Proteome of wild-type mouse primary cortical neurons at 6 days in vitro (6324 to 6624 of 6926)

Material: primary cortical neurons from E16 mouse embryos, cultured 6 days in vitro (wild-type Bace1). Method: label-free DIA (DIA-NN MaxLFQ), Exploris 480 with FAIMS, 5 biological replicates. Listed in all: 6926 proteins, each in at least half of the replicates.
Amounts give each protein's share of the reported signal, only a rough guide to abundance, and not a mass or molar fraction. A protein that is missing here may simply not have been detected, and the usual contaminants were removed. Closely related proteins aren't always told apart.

| Rank | Gene name | Amount (ppm) |
| --- | --- | --- |
| 6324 | Nr2f6 | 3.3 |
| 6325 | Dyrk2 | 3.3 |
| 6326 | Itgb3 | 3.3 |
| 6327 | Dagla | 3.3 |
| 6328 | Ttc38 | 3.3 |
| 6329 | Chrm3 | 3.3 |
| 6330 | Zng1 | 3.3 |
| 6331 | Utp20 | 3.3 |
| 6332 | Csrnp3 | 3.2 |
| 6333 | Snx19 | 3.2 |
| 6334 | Tor1aip2 | 3.2 |
| 6335 | Tmem62 | 3.2 |
| 6336 | Plekha7 | 3.2 |
| 6337 | Itfg2 | 3.2 |
| 6338 | Fam98c | 3.2 |
| 6339 | Kdelr2 | 3.2 |
| 6340 | Mttp | 3.2 |
| 6341 | Smc6 | 3.2 |
| 6342 | Fastkd5 | 3.2 |
| 6343 | Rapgefl1 | 3.2 |
| 6344 | Cdk20 | 3.2 |
| 6345 | Lpar1 | 3.2 |
| 6346 | Slit2 | 3.2 |
| 6347 | Cwc22 | 3.2 |
| 6348 | Tanc1 | 3.2 |
| 6349 | Tbc1d32 | 3.2 |
| 6350 | Nrbf2 | 3.2 |
| 6351 | Pwwp3a | 3.2 |
| 6352 | Tmem184b | 3.2 |
| 6353 | Zfp358 | 3.2 |
| 6354 | Sema6d | 3.1 |
| 6355 | Foxred2 | 3.1 |
| 6356 | Spock3 | 3.1 |
| 6357 | Fra10ac1 | 3.1 |
| 6358 | Carmil3 | 3.1 |
| 6359 | Gtf2h1 | 3.1 |
| 6360 | Smim8 | 3.1 |
| 6361 | Nlrx1 | 3.1 |
| 6362 | Elf2 | 3.1 |
| 6363 | H2ac20 | 3.1 |
| 6364 | Hmgxb4 | 3.1 |
| 6365 | Tdrp | 3.1 |
| 6366 | Ess2 | 3.1 |
| 6367 | Adarb1 | 3.1 |
| 6368 | Mki67 | 3.1 |
| 6369 | Dph1 | 3.1 |
| 6370 | Zhx1 | 3.1 |
| 6371 | Aars2 | 3.1 |
| 6372 | Ubap1 | 3.1 |
| 6373 | Cth | 3.1 |
| 6374 | Wdr53 | 3.1 |
| 6375 | Atf6b | 3.1 |
| 6376 | Bach1 | 3 |
| 6377 | Zkscan2 | 3 |
| 6378 | Ptpre | 3 |
| 6379 | Cnot8 | 3 |
| 6380 | Wdr55 | 3 |
| 6381 | Prss12 | 3 |
| 6382 | Scn2b | 3 |
| 6383 | Nckap5l | 3 |
| 6384 | Plekhg3 | 3 |
| 6385 | Pip5k1a | 3 |
| 6386 | Gnl2 | 3 |
| 6387 | Zfr2 | 3 |
| 6388 | Ift81 | 3 |
| 6389 | Riox2 | 3 |
| 6390 | Cluap1 | 3 |
| 6391 | Arap2 | 3 |
| 6392 | Ankrd13b | 3 |
| 6393 | Lrfn5 | 3 |
| 6394 | Zc3h7a | 3 |
| 6395 | Prom1 | 2.9 |
| 6396 | Sorcs1 | 2.9 |
| 6397 | Ryr2 | 2.9 |
| 6398 | Ehd4 | 2.9 |
| 6399 | Cep43 | 2.9 |
| 6400 | Aox1 | 2.9 |
| 6401 | Slitrk1 | 2.9 |
| 6402 | Nop14 | 2.9 |
| 6403 | Pno1 | 2.9 |
| 6404 | Pex5l | 2.9 |
| 6405 | Trim25 | 2.9 |
| 6406 | Hspbap1 | 2.9 |
| 6407 | Kntc1 | 2.9 |
| 6408 | Gemin7 | 2.9 |
| 6409 | Rcan2 | 2.9 |
| 6410 | Surf6 | 2.9 |
| 6411 | Osbpl7 | 2.9 |
| 6412 | Ccdc167 | 2.9 |
| 6413 | Tti1 | 2.9 |
| 6414 | Deaf1 | 2.9 |
| 6415 | Adcy8 | 2.9 |
| 6416 | Cacna1c | 2.9 |
| 6417 | Fgd3 | 2.9 |
| 6418 | Bcam | 2.9 |
| 6419 | Nmnat2 | 2.9 |
| 6420 | Slc4a1 | 2.8 |
| 6421 | Dennd2a | 2.8 |
| 6422 | Tesk1 | 2.8 |
| 6423 | Tcf20 | 2.8 |
| 6424 | Mpzl1 | 2.8 |
| 6425 | Tbc1d7 | 2.8 |
| 6426 | Iqgap3 | 2.8 |
| 6427 | Dnaja4 | 2.8 |
| 6428 | Znf280d | 2.8 |
| 6429 | Zc3hav1l | 2.8 |
| 6430 | Kctd4 | 2.8 |
| 6431 | Nol11 | 2.8 |
| 6432 | Nol4 | 2.8 |
| 6433 | Pex10 | 2.8 |
| 6434 | Ftsj1 | 2.7 |
| 6435 | Sdk1 | 2.7 |
| 6436 | Gkap1 | 2.7 |
| 6437 | Pcnx3 | 2.7 |
| 6438 | Me3 | 2.7 |
| 6439 | Tctn3 | 2.7 |
| 6440 | Cers2 | 2.7 |
| 6441 | Mthfd2l | 2.7 |
| 6442 | Pcdh19 | 2.7 |
| 6443 | Crlf3 | 2.7 |
| 6444 | Arf1 | 2.7 |
| 6445 | Kank4 | 2.7 |
| 6446 | Spred2 | 2.7 |
| 6447 | Ip6k2 | 2.7 |
| 6448 | Amd2/Amd1 | 2.7 |
| 6449 | Epc2 | 2.7 |
| 6450 | Spindoc | 2.6 |
| 6451 | Mindy4 | 2.6 |
| 6452 | Phrf1 | 2.6 |
| 6453 | Taok3 | 2.6 |
| 6454 | Zbtb43 | 2.6 |
| 6455 | Kdm6a | 2.6 |
| 6456 | Alg13 | 2.6 |
| 6457 | Slco1c1 | 2.6 |
| 6458 | Q8R092 | 2.6 |
| 6459 | Mtg1 | 2.6 |
| 6460 | Proser1 | 2.6 |
| 6461 | Ccp110 | 2.6 |
| 6462 | Nfrkb | 2.6 |
| 6463 | Foxp1 | 2.6 |
| 6464 | Atg4c | 2.6 |
| 6465 | Stxbp4 | 2.6 |
| 6466 | Atg2a | 2.6 |
| 6467 | Gas6 | 2.6 |
| 6468 | Srek1 | 2.6 |
| 6469 | Mphosph8 | 2.6 |
| 6470 | Mphosph10 | 2.6 |
| 6471 | Ccn2 | 2.6 |
| 6472 | Atm | 2.5 |
| 6473 | Card19 | 2.5 |
| 6474 | Klhdc10 | 2.5 |
| 6475 | Klhl8 | 2.5 |
| 6476 | Pxdn | 2.5 |
| 6477 | Dnph1 | 2.5 |
| 6478 | Pla2g6 | 2.5 |
| 6479 | Stox2 | 2.5 |
| 6480 | Cntn6 | 2.5 |
| 6481 | Naprt | 2.5 |
| 6482 | Sun1 | 2.5 |
| 6483 | Tasp1 | 2.5 |
| 6484 | Spryd3 | 2.5 |
| 6485 | Q80X32 | 2.5 |
| 6486 | Ppan | 2.5 |
| 6487 | Ogfod1 | 2.5 |
| 6488 | Slc39a14 | 2.5 |
| 6489 | Prim1 | 2.5 |
| 6490 | Mpg | 2.5 |
| 6491 | Fhl2 | 2.5 |
| 6492 | Stx4 | 2.5 |
| 6493 | Lrp4 | 2.4 |
| 6494 | Rnasel | 2.4 |
| 6495 | Nsd3 | 2.4 |
| 6496 | Esrra | 2.4 |
| 6497 | Gon4l | 2.4 |
| 6498 | Znf511 | 2.4 |
| 6499 | Stk16 | 2.4 |
| 6500 | Znf618 | 2.4 |
| 6501 | Tnrc18 | 2.4 |
| 6502 | Aptx | 2.4 |
| 6503 | Cbfa2t2 | 2.4 |
| 6504 | Ibtk | 2.4 |
| 6505 | Epc1 | 2.4 |
| 6506 | Lyar | 2.4 |
| 6507 | Znf668 | 2.4 |
| 6508 | Jmjd1c | 2.4 |
| 6509 | Lama5 | 2.3 |
| 6510 | Siae | 2.3 |
| 6511 | Eral1 | 2.3 |
| 6512 | Rcor3 | 2.3 |
| 6513 | Spred1 | 2.3 |
| 6514 | Rere | 2.3 |
| 6515 | Smoc1 | 2.3 |
| 6516 | Sh2d3c | 2.3 |
| 6517 | Zfyve26 | 2.3 |
| 6518 | Fhip2b | 2.3 |
| 6519 | B4galt1 | 2.3 |
| 6520 | Zbtb40 | 2.3 |
| 6521 | Insr | 2.3 |
| 6522 | Tbc1d1 | 2.3 |
| 6523 | Gins3 | 2.3 |
| 6524 | Grm1 | 2.3 |
| 6525 | Dcaf11 | 2.3 |
| 6526 | Rsbn1 | 2.3 |
| 6527 | Iqsec2 | 2.3 |
| 6528 | Rnf149 | 2.3 |
| 6529 | Eif2ak3 | 2.3 |
| 6530 | Wwp1 | 2.3 |
| 6531 | Atp11a | 2.3 |
| 6532 | Nfx1 | 2.3 |
| 6533 | St7 | 2.3 |
| 6534 | B4galt4 | 2.3 |
| 6535 | Aldh3b1 | 2.2 |
| 6536 | Ncaph2 | 2.2 |
| 6537 | Pik3r2 | 2.2 |
| 6538 | Suz12 | 2.2 |
| 6539 | Sirt1 | 2.2 |
| 6540 | Asphd1 | 2.2 |
| 6541 | Mon1a | 2.2 |
| 6542 | Pcdhga12 | 2.2 |
| 6543 | Alkbh7 | 2.2 |
| 6544 | Urb1 | 2.2 |
| 6545 | Col4a5 | 2.2 |
| 6546 | Rpe | 2.2 |
| 6547 | Map3k5 | 2.2 |
| 6548 | Pank1 | 2.2 |
| 6549 | Zfp317 | 2.2 |
| 6550 | Bms1 | 2.2 |
| 6551 | Gxylt1 | 2.2 |
| 6552 | Spart | 2.2 |
| 6553 | Megf10 | 2.2 |
| 6554 | Nyap2 | 2.2 |
| 6555 | Aplf | 2.2 |
| 6556 | Srcap | 2.2 |
| 6557 | Crppa | 2.2 |
| 6558 | Itga5 | 2.2 |
| 6559 | Diaph2 | 2.2 |
| 6560 | Usb1 | 2.1 |
| 6561 | Mcur1 | 2.1 |
| 6562 | Urb2 | 2.1 |
| 6563 | Mex3c/Mex3b | 2.1 |
| 6564 | Phkg2 | 2.1 |
| 6565 | Ccnd2 | 2.1 |
| 6566 | Cradd | 2.1 |
| 6567 | Naa40 | 2.1 |
| 6568 | Txnip | 2.1 |
| 6569 | Arap1 | 2.1 |
| 6570 | Cacng2 | 2.1 |
| 6571 | Rgp1 | 2.1 |
| 6572 | Inppl1 | 2.1 |
| 6573 | Syt3 | 2.1 |
| 6574 | Kiaa1671 | 2.1 |
| 6575 | Rif1 | 2.1 |
| 6576 | Sntb2 | 2.1 |
| 6577 | Ahctf1 | 2.1 |
| 6578 | Zfp266 | 2.1 |
| 6579 | Gsta3 | 2.1 |
| 6580 | Kmt2d | 2.1 |
| 6581 | Armcx1 | 2.1 |
| 6582 | Arhgap20 | 2.1 |
| 6583 | Cc2d1b | 2.1 |
| 6584 | Pcgf2 | 2.1 |
| 6585 | Lyst | 2.1 |
| 6586 | Vgll4 | 2.1 |
| 6587 | Gemin8 | 2.1 |
| 6588 | 2700097O09Rik | 2 |
| 6589 | Rpl7l1 | 2 |
| 6590 | Ppfia4 | 2 |
| 6591 | Znf131 | 2 |
| 6592 | Apbb2 | 2 |
| 6593 | Zfp62 | 2 |
| 6594 | Mettl22 | 2 |
| 6595 | Ddx49 | 2 |
| 6596 | Wdr75 | 2 |
| 6597 | Ncoa3 | 2 |
| 6598 | Nedd1 | 2 |
| 6599 | Plekhm2 | 2 |
| 6600 | Brinp1 | 2 |
| 6601 | Sesn1 | 2 |
| 6602 | Uxs1 | 2 |
| 6603 | Trim41 | 2 |
| 6604 | Znf536 | 2 |
| 6605 | Pou3f4 | 1.9 |
| 6606 | Hbegf | 1.9 |
| 6607 | Mcam | 1.9 |
| 6608 | Suco | 1.9 |
| 6609 | Snx8 | 1.9 |
| 6610 | Sgf29 | 1.9 |
| 6611 | Gstm2 | 1.9 |
| 6612 | Ring1 | 1.9 |
| 6613 | Mfsd5 | 1.9 |
| 6614 | Cnnm2 | 1.9 |
| 6615 | Rpp25 | 1.9 |
| 6616 | Banp | 1.9 |
| 6617 | Rfx7 | 1.9 |
| 6618 | Lins1 | 1.9 |
| 6619 | Dab2 | 1.9 |
| 6620 | Ero1b | 1.9 |
| 6621 | Olig1 | 1.9 |
| 6622 | Bgn | 1.9 |
| 6623 | Ccna2 | 1.9 |
| 6624 | Cdk8 | 1.9 |